# Glomerular proteins in human membranous nephropathy compared with time-zero transplant kidney

Glomeruli were laser-microdissected from formalin-fixed kidney biopsies of adults with membranous nephropathy and from living-donor kidneys biopsied before transplantation. Membranous nephropathy is an autoimmune disease that causes nephrotic syndrome. In this disease, antibodies against podocyte antigens such as the phospholipase A2 receptor form immune deposits beneath the podocytes and activate complement there.

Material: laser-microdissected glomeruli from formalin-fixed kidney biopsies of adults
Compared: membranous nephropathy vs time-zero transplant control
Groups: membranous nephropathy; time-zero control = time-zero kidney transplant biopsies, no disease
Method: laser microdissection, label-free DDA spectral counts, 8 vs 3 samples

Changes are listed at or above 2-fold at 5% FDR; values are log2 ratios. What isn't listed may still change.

Of 3212 proteins compared, 1 was higher and none lower in “membranous nephropathy” than in “time-zero control”.

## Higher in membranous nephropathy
CFHR5 (Complement factor H-related protein 5) [Q9BXR6]	+2.1

Complement factor H-related protein 5 is higher in membranous nephropathy, by 4.4-fold. This protein binds deposited C3 fragments, so its rise fits the complement activation at subepithelial immune deposits that marks this disease. No protein was found lower, which is in line with podocyte proteins being largely preserved in membranous nephropathy. The control group is only three individuals.